# PRPS2 Ribose-phosphate pyrophosphokinase 2, Equus caballus

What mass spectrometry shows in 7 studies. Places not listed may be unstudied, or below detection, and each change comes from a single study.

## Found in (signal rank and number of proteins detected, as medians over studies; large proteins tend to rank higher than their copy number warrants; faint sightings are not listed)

- endometrium; #320 of 2000 (1 study)
- seminal plasma; #220 of 550 (1 study)
- articular cartilage; #740 of 3000 (1 study)
- left atrium; #790 of 2800 (2 studies, 720 to 870)
- right atrium; #840 of 3000 (1 study)
- left ventricle; #870 of 2700 (1 study)
- superficial digital flexor tendon; #1600 of 4600 (1 study)
- common digital extensor tendon; #1700 of 3800 (1 study)
- deep digital flexor tendon; #1800 of 3900 (1 study)
- myofibroblasts; #1600 of 3200 (1 study)